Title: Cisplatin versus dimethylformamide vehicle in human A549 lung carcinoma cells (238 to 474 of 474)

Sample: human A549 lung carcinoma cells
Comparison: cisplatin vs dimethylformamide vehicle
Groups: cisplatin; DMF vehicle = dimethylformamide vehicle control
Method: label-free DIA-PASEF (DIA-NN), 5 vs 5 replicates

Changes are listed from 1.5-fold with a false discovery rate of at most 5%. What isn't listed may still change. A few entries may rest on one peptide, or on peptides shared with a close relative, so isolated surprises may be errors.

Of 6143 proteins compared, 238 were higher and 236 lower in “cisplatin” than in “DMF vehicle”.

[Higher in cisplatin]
DnaJ homolog subfamily C member 5 (DNAJC5): 1.7×; Tetraspanin (CD63): 1.7×; Dehydrogenase/reductase SDR family member 7 (DHRS7): 1.7×; Cytospin-B (SPECC1): 1.7×; Carbohydrate sulfotransferase 3 (CHST3): 1.7×; Protein-arginine deiminase type-1 (PADI1): 1.7×; Paxillin (PXN): 1.7×; Long-chain fatty acid transport protein 2 (SLC27A2): 1.7×; Acyl-CoA dehydrogenase family member 11 (ACAD11): 1.7×; Myoferlin (MYOF): 1.7×; Nucleoredoxin (NXN): 1.7×; Integrin alpha-3 (ITGA3): 1.7×; H(+)/Cl(-) exchange transporter 7 (CLCN7): 1.7×; Microsomal glutathione S-transferase 1 (MGST1): 1.7×; Vesicle transport through interaction with t-SNAREs homolog 1A (VTI1A): 1.7×; Peroxisomal membrane protein 2 (PXMP2): 1.7×.
Uracil phosphoribosyltransferase homolog (UPRT): 1.7×; SEC14-like protein 2 (SEC14L2): 1.7×; HCLS1-binding protein 3 (HS1BP3): 1.7×; Ribokinase (RBKS): 1.7×; Integrin alpha-2 (ITGA2): 1.7×; Polypeptide N-acetylgalactosaminyltransferase 5 (GALNT5): 1.7×; DnaJ homolog subfamily C member 30, mitochondrial (DNAJC30): 1.7×; DNA repair protein complementing XP-C cells (XPC): 1.7×; Dehydrogenase/reductase SDR family member 1 (DHRS1): 1.7×; Galectin-3-binding protein (LGALS3BP): 1.7×; Protein lifeguard 3 (TMBIM1): 1.7×; N-acylneuraminate cytidylyltransferase (CMAS): 1.7×; Receptor for retinol uptake STRA6 (STRA6): 1.7×; Fibroblast growth factor 2 (FGF2): 1.6×; DENN domain-containing protein 3 (DENND3): 1.6×; Rab-like protein 2A (RABL2A): 1.6×.
AMP deaminase 3 (AMPD3): 1.6×; Zyxin (ZYX): 1.6×; Transcription factor E2F3 (E2F3): 1.6×; Arylsulfatase A (ARSA): 1.6×; Major facilitator superfamily domain-containing protein 3 (MFSD3): 1.6×; Deoxycytidylate deaminase (DCTD): 1.6×; Calcium/calmodulin-dependent protein kinase type 1 (CAMK1): 1.6×; Apolipoprotein L2 (APOL2): 1.6×; Eukaryotic initiation factor 4A-II (EIF4A2): 1.6×; Myeloid derived growth factor (MYDGF): 1.6×; Protein-L-isoaspartate O-methyltransferase domain-containing protein 1 (PCMTD1): 1.6×; Ectopic P granules protein 5 homolog (EPG5): 1.6×; Transgelin (TAGLN): 1.6×; Serine/threonine-protein kinase RIO3 (RIOK3): 1.6×; Equilibrative nucleoside transporter 3 (SLC29A3): 1.6×; Pre-B-cell leukemia transcription factor-interacting protein 1 (PBXIP1): 1.6×.
Protein PML (PML): 1.6×; NDRG family member 4 (NDRG4): 1.6×; Glutathione peroxidase 2 (GPX2): 1.6×; EH domain-containing protein 1 (EHD1): 1.6×; Zinc finger SWIM domain-containing protein 8 (ZSWIM8): 1.6×; Delta-sarcoglycan (SGCD): 1.6×; Beta-1,3-galactosyl-O-glycosyl-glycoprotein beta-1,6-N-acetylglucosaminyltransferase 3 (GCNT3): 1.6×; Acid sphingomyelinase-like phosphodiesterase 3b (SMPDL3B): 1.6×; Melanotransferrin (MELTF): 1.6×; Sideroflexin-3 (SFXN3): 1.6×; Membrane progestin receptor alpha (PAQR7): 1.6×; Dephospho-CoA kinase domain-containing protein (DCAKD): 1.6×; Protein jagunal homolog 1 (JAGN1): 1.6×; Apoptosis-associated speck-like protein containing a CARD (PYCARD): 1.6×; Kelch domain-containing protein 7A (KLHDC7A): 1.6×; 1-phosphatidylinositol 4,5-bisphosphate phosphodiesterase delta-3 (PLCD3): 1.6×.
Peroxisomal biogenesis factor 19 (PEX19): 1.6×; Glucose 1,6-bisphosphate synthase (PGM2L1): 1.6×; Intermembrane lipid transfer protein VPS13C (VPS13C): 1.6×; Echinoderm microtubule-associated protein-like 2 (EML2): 1.6×; RNA-binding protein Musashi homolog 2 (MSI2): 1.6×; Membrane-associated phosphatidylinositol transfer protein 1 (PITPNM1): 1.6×; Cancer-related nucleoside-triphosphatase (NTPCR): 1.6×; Protein phosphatase 1H (PPM1H): 1.6×; Dolichyl-diphosphooligosaccharide--protein glycosyltransferase subunit KCP2 (KRTCAP2): 1.6×; Adenylate kinase isoenzyme 1 (AK1): 1.6×; Dual specificity protein phosphatase 3 (DUSP3): 1.6×; Inhibitor of nuclear factor kappa-B kinase-interacting protein (IKBIP): 1.6×; NADH dehydrogenase [ubiquinone] 1 alpha subcomplex subunit 3 (NDUFA3): 1.6×; OCIA domain-containing protein 2 (OCIAD2): 1.6×; Regucalcin (RGN): 1.6×; NAD-dependent protein deacetylase sirtuin-2 (SIRT2): 1.6×.
Proteasome subunit beta type-8 (PSMB8): 1.6×; Cytochrome b-c1 complex subunit 9 (UQCR10): 1.6×; PI-PLC X domain-containing protein 3 (PLCXD3): 1.5×; Cysteine-rich protein 2 (CRIP2): 1.5×; F-box/LRR-repeat protein 8 (FBXL8): 1.5×; Ras and Rab interactor 3 (RIN3): 1.5×; DNA damage-binding protein 1 (DDB1): 1.5×; Monoglyceride lipase (MGLL): 1.5×; Glucoside xylosyltransferase 1 (GXYLT1): 1.5×; Collagen alpha-1(XVIII) chain (COL18A1): 1.5×; Myosin phosphatase Rho-interacting protein (MPRIP): 1.5×; Lysophospholipase D GDPD1 (GDPD1): 1.5×; Protein-arginine deiminase type-3 (PADI3): 1.5×; Peroxisomal membrane protein PMP34 (SLC25A17): 1.5×; Solute carrier family 2, facilitated glucose transporter member 6 (SLC2A6): 1.5×; Caveolae-associated protein 1 (CAVIN1): 1.5×.
Target of Myb1 membrane trafficking protein (TOM1): 1.5×; NFX1-type zinc finger-containing protein 1 (ZNFX1): 1.5×; Cyclin-dependent kinase 4 (CDK4): 1.5×; Microtubule-associated protein RP/EB family member 3 (MAPRE3): 1.5×; Coiled-coil domain-containing protein 90B, mitochondrial (CCDC90B): 1.5×; Clathrin heavy chain 2 (CLTCL1): 1.5×; Thymidine phosphorylase (TYMP): 1.5×; Pleckstrin homology domain-containing family F member 1 (PLEKHF1): 1.5×; Solute carrier family 35 member F6 (SLC35F6): 1.5×; BAG family molecular chaperone regulator 3 (BAG3): 1.5×; Vacuolar ATPase assembly integral membrane protein VMA21 (VMA21): 1.5×; Glycolipid transfer protein (GLTP): 1.5×; Protein kish-A (TMEM167A): 1.5×; Basement membrane-specific heparan sulfate proteoglycan core protein (HSPG2): 1.5×; Pituitary tumor-transforming gene 1 protein-interacting protein (PTTG1IP): 1.5×; Immunity-related GTPase family Q protein (IRGQ): 1.5×.
Bile acid-CoA:amino acid N-acyltransferase (BAAT): 1.5×; Vam6/Vps39-like protein (VPS39): 1.5×; Isovaleryl-CoA dehydrogenase, mitochondrial (IVD): 1.5×; Pappalysin-1 (PAPPA): 1.5×; V-type proton ATPase 116 kDa subunit a 3 (TCIRG1): 1.5×; 1-acyl-sn-glycerol-3-phosphate acyltransferase alpha (AGPAT1): 1.5×; Microtubule-associated protein 1B (MAP1B): 1.5×; Tapasin (TAPBP): 1.5×.

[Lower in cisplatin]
Activin receptor type-1B (ACVR1B): 1.8×; SWI/SNF-related matrix-associated actin-dependent regulator of chromatin subfamily E member 1-related (HMG20B): 1.8×; Villin-1 (VIL1): 1.8×; Histone-lysine N-methyltransferase NSD2 (NSD2): 1.8×; Iron-responsive element-binding protein 2 (IREB2): 1.8×; Ubiquitin-conjugating enzyme E2 C (UBE2C): 1.8×; Leukocyte elastase inhibitor (SERPINB1): 1.8×; Zinc finger protein 706 (ZNF706): 1.8×; Leucine-rich repeat-containing G-protein coupled receptor 4 (LGR4): 1.7×; Mid1-interacting protein 1 (MID1IP1): 1.7×; Kinesin-like protein KIF16B (KIF16B): 1.7×; DNA excision repair protein ERCC-6-like (ERCC6L): 1.7×; Proline-rich protein 3 (PRR3): 1.7×; DNA polymerase delta subunit 3 (POLD3): 1.7×; Maternal embryonic leucine zipper kinase (MELK): 1.7×; Rap1 GTPase-activating protein 1 (RAP1GAP): 1.7×; WW domain-containing adapter protein with coiled-coil (WAC): 1.7×; Thymidine kinase, cytosolic (TK1): 1.7×; Alanine aminotransferase 2 (GPT2): 1.7×; DNA polymerase epsilon subunit 3 (POLE3): 1.7×; High mobility group protein B3 (HMGB3): 1.7×; Histone acetyltransferase type B catalytic subunit (HAT1): 1.7×; Probable JmjC domain-containing histone demethylation protein 2C (JMJD1C): 1.7×; Bifunctional methylenetetrahydrofolate dehydrogenase/cyclohydrolase, mitochondrial (MTHFD2): 1.7×; NADH dehydrogenase [ubiquinone] 1 beta subcomplex subunit 6 (NDUFB6): 1.7×.
DNA polymerase delta catalytic subunit (POLD1): 1.7×; Polypyrimidine tract-binding protein 2 (PTBP2): 1.7×; Branched-chain-amino-acid aminotransferase, cytosolic (BCAT1): 1.7×; G protein-coupled receptor kinase 4 (GRK4): 1.7×; DNA-directed RNA polymerases I, II, and III subunit RPABC2 (POLR2F): 1.7×; DNA polymerase delta subunit 2 (POLD2): 1.7×; Protein S100-P (S100P): 1.7×; Delta(14)-sterol reductase TM7SF2 (LBR): 1.7×; Cyclin-dependent kinase 1 (CDK1): 1.7×; Histone H2B type 1-J (H2BC11): 1.7×; DNA mismatch repair protein Msh6 (MSH6): 1.7×; 4-hydroxyphenylpyruvate dioxygenase-like protein (HPDL): 1.7×; Stathmin (STMN1): 1.7×; BTB/POZ domain-containing protein KCTD1 (KCTD1): 1.7×; Equilibrative nucleoside transporter 1 (SLC29A1): 1.7×; Calcineurin B homologous protein 3 (TESC): 1.7×; Histone H1.10 (H1-10): 1.7×; Nuclear respiratory factor 1 (NRF1): 1.7×; Mitochondrial import inner membrane translocase subunit Tim17-A (TIMM17A): 1.7×; Prothymosin alpha (PTMA): 1.7×; Succinate dehydrogenase cytochrome b560 subunit, mitochondrial (SDHC): 1.6×; DnaJ homolog subfamily C member 12 (DNAJC12): 1.6×; Putative E3 ubiquitin-protein ligase UBR7 (UBR7): 1.6×; Kinesin-like protein KIF11 (KIF11): 1.6×; Stearoyl-CoA desaturase (SCD): 1.6×.
mRNA decay activator protein ZFP36L2 (ZFP36L2): 1.6×; A-kinase anchor protein 12 (AKAP12): 1.6×; Ectodysplasin-A receptor-associated adapter protein (EDARADD): 1.6×; Dual specificity protein kinase CLK3 (CLK3): 1.6×; Ras GTPase-activating-like protein IQGAP3 (IQGAP3): 1.6×; Dual specificity protein kinase CLK4 (CLK4): 1.6×; Serpin B6 (SERPINB6): 1.6×; Sister chromatid cohesion protein PDS5 homolog A (PDS5A): 1.6×; Protein SAAL1 (SAAL1): 1.6×; Ankyrin repeat domain-containing protein 27 (ANKRD27): 1.6×; Histone H1.5 (H1-5): 1.6×; Hepatocyte nuclear factor 1-beta (HNF1B): 1.6×; Mitogen-activated protein kinase kinase kinase 6 (MAP3K6): 1.6×; Insulin receptor substrate 2 (IRS2): 1.6×; Glutathione S-transferase C-terminal domain-containing protein (GSTCD): 1.6×; Calcium-regulated heat-stable protein 1 (CARHSP1): 1.6×; Protein ecdysoneless homolog (ECD): 1.6×; SWI/SNF-related matrix-associated actin-dependent regulator of chromatin subfamily A containing DEAD/H box 1 (SMARCAD1): 1.6×; Nucleoside diphosphate kinase, mitochondrial (NME4): 1.6×; Hsp70-binding protein 1 (HSPBP1): 1.6×; Zinc finger protein 219 (ZNF219): 1.6×; Centromere protein F (CENPF): 1.6×; Thymosin beta-4 (TMSB4X): 1.6×; Dipeptidyl peptidase 1 (CTSC): 1.6×; D-3-phosphoglycerate dehydrogenase (PHGDH): 1.6×.
NAD-dependent protein deacetylase sirtuin-1 (SIRT1): 1.6×; Ceruloplasmin (CP): 1.6×; Death domain-associated protein 6 (DAXX): 1.6×; DNA topoisomerase 2-binding protein 1 (TOPBP1): 1.6×; Ubiquitin-conjugating enzyme E2 S (UBE2S): 1.6×; Kinetochore protein Spc25 (SPC25): 1.6×; CCAAT/enhancer-binding protein beta (CEBPB): 1.6×; Protein MMS22-like (MMS22L): 1.6×; G protein-coupled receptor kinase 6 (GRK6): 1.6×; Tubulin epsilon and delta complex protein 1 (TEDC1): 1.6×; Protein diaphanous homolog 3 (DIAPH3): 1.6×; Lysine-specific demethylase 2A (KDM2A): 1.6×; UPF0489 protein C5orf22 (C5orf22): 1.6×; Histone H2A.Z (H2AZ1): 1.5×; Sterile alpha motif domain-containing protein 1 (SAMD1): 1.5×; ATPase family AAA domain-containing protein 2B (ATAD2B): 1.5×; Replication factor C subunit 4 (RFC4): 1.5×; Rap guanine nucleotide exchange factor 6 (RAPGEF6): 1.5×; Lysine-specific demethylase PHF2 (PHF2): 1.5×; Replication factor C subunit 1 (RFC1): 1.5×; Alcohol dehydrogenase 1C (ADH1C): 1.5×; Leucine-rich repeat serine/threonine-protein kinase 2 (LRRK2): 1.5×; Palmitoyltransferase ZDHHC20 (ZDHHC20): 1.5×; E3 SUMO-protein ligase ZBED1 (ZBED1): 1.5×; GON-4-like protein (GON4L): 1.5×.
Asparagine synthetase [glutamine-hydrolyzing] (ASNS): 1.5×; Citron Rho-interacting kinase (CIT): 1.5×; PC4 and SFRS1-interacting protein (PSIP1): 1.5×; 3'-5' exoribonuclease 1 (ERI1): 1.5×; Double-strand-break repair protein rad21 homolog (RAD21): 1.5×; Schlafen family member 11 (SLFN11): 1.5×; N-acetylglucosamine-1-phosphotransferase subunits alpha/beta (GNPTAB): 1.5×; Mitotic spindle assembly checkpoint protein MAD2A (MAD2L1): 1.5×; Origin recognition complex subunit 3 (ORC3): 1.5×; Polycomb group RING finger protein 6 (PCGF6): 1.5×; Acidic leucine-rich nuclear phosphoprotein 32 family member E (ANP32E): 1.5×; Protein zwilch homolog (ZWILCH): 1.5×; MAD2L1-binding protein (MAD2L1BP): 1.5×; Ribonucleoside-diphosphate reductase subunit M2 (RRM2): 1.5×; Replication factor C subunit 3 (RFC3): 1.5×; MORC family CW-type zinc finger protein 3 (MORC3): 1.5×; PMS1 protein homolog 1 (PMS1): 1.5×.